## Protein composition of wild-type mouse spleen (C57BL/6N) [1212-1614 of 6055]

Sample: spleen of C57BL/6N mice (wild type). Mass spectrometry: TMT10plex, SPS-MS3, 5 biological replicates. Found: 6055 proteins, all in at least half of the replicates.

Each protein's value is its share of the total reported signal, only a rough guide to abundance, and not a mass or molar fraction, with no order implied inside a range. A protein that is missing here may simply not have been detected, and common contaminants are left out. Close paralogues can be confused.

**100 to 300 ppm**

• Abhd14b
• Acbd3
• Acot2
• Actr1a
• Add2
• Add3
• Afdn
• Afg3l2
• Ahctf1
• Ahcyl1
• Aif1
• Akap8
• Akap9
• Ankfy1
• Ap1b1
• Ap2a1
• Ap2a2
• Arf1/Arf3/Arf2
• Arfgap2
• Arfgap3
• Arhgap4
• Arhgef7
• Arid1b
• Arl8a
• Arpc3
• Asap1
• Ate1
• Atox1
• Atp2a3
• Atp5mg
• Atp6v1c1
• Atp6v1f
• Atp6v1g1
• Basp1
• Bcat2
• Blnk
• Bola1
• Bsg
• Btf3
• Btk
• Bub3
• Bud31
• C4b
• Camp
• Cars1
• Caskin2
• Casp3
• Ccdc12
• Ccdc50
• Ccdc6
• Cdk5rap3
• Cdkn1b
• Celf2
• Cep135
• Cep170
• Cep250
• Cggbp1
• Chmp2a
• Chmp3
• Chtop
• Cisd1
• Clca3a1
• Clec4g
• Cmas
• Cmpk2
• Cnot3
• Cnpy2
• Cntrl
• Col6a4
• Cox6a1
• Cpsf6
• Cpsf7
• Cr2
• Creb1
• Creg1
• Crip1
• Csrp2
• Cst3
• Cstb
• Cstf2
• Ctcf
• Ctnnd1
• Ctsg
• Ctss
• Ctsz
• Cul5
• Cwc15
• D8Ertd738e
• Dag1
• Dcps
• Ddx27
• Dhrs11
• Dido1
• Dis3
• Dkc1
• Dlg1
• Dnaja1
• Dnajb11
• Dnmt1
• Dnpep
• Dnttip2
• Dok1
• Dpf2
• Dync1i2
• Dyrk1a
• Ear6
• Ebna1bp2
• Ecpas
• Edf1
• Eif2a
• Eif3b
• Eif3h
• Eif4g3
• Elf1
• Eloa
• Emd
• Eps15
• Eps15l1
• Epsti1
• Erbin
• Erp44
• Etf1
• F13a1
• F2
• Fam136a
• Fech
• Fermt2
• Fip1l1
• Fkbp5
• Fmr1
• Frg1
• G3bp2
• Gatad2a
• Gbf1
• Gcc2
• Gda
• Gga1
• Gigyf2
• Gimap8
• Gipc1
• Glb1
• Glyr1
• Gnai2
• Gnl2
• Golga2
• Golga5
• Gpd1l
• Grap2
• Grhpr
• Grpel1
• Gsdmd
• Gsr
• Gstt3
• Gtf2b
• Gtf2f1
• Gtf2f2
• Gtpbp1
• Gtpbp4
• Gvin1
• H2-Ab1
• H2-Eb1
• Hagh
• Hck
• Hexim1
• Hint2
• Hmga1
• Hmgb3
• Hmgcl
• Hmgn1
• Hmgn2
• Hmox2
• Hp
• Hpf1
• Hprt1
• Hsd17b10
• Hspa2
• Huwe1
• Ilkap
• Isoc1
• Itga1
• Itga2b
• Itgal
• Itih1
• Itih2
• Itsn1
• Jchain
• Kctd12
• Kif3b
• Kras
• Lama5
• Larp1
• Letm1
• Lig1
• Limch1
• Lman1
• Lrpap1
• Lrrfip2
• Lsm2
• Lsm3
• Ltbp1
• Luc7l
• Lypla1
• Lyz2
• Mad1l1
• Man2b2
• Map1s
• Map2k2
• Mark2
• Mat2b
• Mbd2
• Mcm4
• Mcm5
• Mcm7
• Me2
• Metap2
• Micos13
• Mmp9
• Mpeg1
• Mphosph10
• Mpst
• Mrpl41
• Msh2
• Msh6
• Mtap
• Mtdh
• Myg1
• Myo1e
• Myo1f
• Myo1g
• Myo9b
• Naaa
• Naga
• Ncor2
• Ndufb4
• Nedd8
• Nelfe
• Nhp2
• Nipbl
• Nisch
• Nop2
• Nosip
• Npepps
• Nqo2
• Nsd3
• Nsun2
• Nudt5
• Nup54
• Nvl
• Optn
• Otub1
• Paf1
• Pawr
• Pcbd2
• Pcbp2
• Pdcd11
• Pdcd5
• Pdia2
• Pdlim3
• Pea15
• Peak1
• Pex19
• Pfdn1
• Pgam5
• Pgm2
• Phf6
• Phpt1
• Picalm
• Pip4k2b
• Por
• Ppfia1
• Ppie
• Ppif
• Ppil1
• Ppil2
• Ppm1a
• Ppp1r12c
• Ppp1r8
• Ppp2r2a
• Ppp3ca
• Ppp5c
• Prkacb
• Prkca
• Prkcd
• Prorsd1
• Prpf38b
• Prpf4
• Prpf40a
• Psma5
• Psmb8
• Psmd13
• Psme3ip1
• Ptbp3
• Ptgr2
• Ptms
• Ptpn1
• Ptpn12
• Pycr2
• Q8C3W1, Uncharacterized protein C1orf198 homolog
• Q91V76, Ester hydrolase C11orf54 homolog
• Qki
• Rab3gap1
• Rab5c
• Rabep1
• Rabgap1
• Ranbp3
• Rap2b
• Rassf2
• Rbbp9
• Rbm15
• Rbm22
• Rbm3
• Rbmxl1
• Rcn1
• Rexo4
• Ripor2
• Rnf114
• Rnf40
• Rnps1
• Rsu1
• S100a11
• S100a8
• Sap130
• Sap18
• Sap30bp
• Sash3
• Sbds
• Scaf11
• Scfd1
• Scly
• Sdf2l1
• Sec16a
• Sec31a
• Sell
• Septin8
• Sfxn1
• Sh3bgrl
• Sh3glb2
• Shtn1
• Slc35a4
• Slc4a1ap
• Smap1
• Smap2
• Smarce1
• Smc6
• Snrpd3
• Sntb2
• Snu13
• Son
• Spag7
• Srm
• Srp68
• Srsf10
• Srsf2
• Srsf5
• Stab2
• Stat3
• Stoml2
• Strap
• Sugt1
• Synm
• Synpo
• Synrg
• Tacc1
• Tbcb
• Tfg
• Tfrc
• Tgfbi
• Thoc2
• Thumpd1
• Thyn1
• Tial1
• Timm9
• Tma7
• Tmx3
• Top2a
• Triobp
• Trip11
• Trir
• Tsc22d1
• Tubb5
• Twf1
• Twf2
• U2af1
• U2surp
• Uba6
• Ubl4a
• Ubxn6
• Ubxn7
• Uchl5
• Umps
• Urod
• Uros
• Utp14a
• Vamp8
• Vps36
• Vta1
• Washc1
• Ylpm1
• Ywhab
• Zc3h18
• Zfr
• Zmynd8
• Znf207